== UBL7 Ubiquitin-like domain-containing protein in Sus scrofa ==

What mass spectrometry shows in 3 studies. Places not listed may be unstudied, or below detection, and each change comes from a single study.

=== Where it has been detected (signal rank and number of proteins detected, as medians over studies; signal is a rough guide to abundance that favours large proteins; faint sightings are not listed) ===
• liver; no. 2000 of 5600 (1 study)
• pancreatic ductal organoids; no. 3600 of 8300 (1 study)
• pancreas; no. 4100 of 6900 (1 study)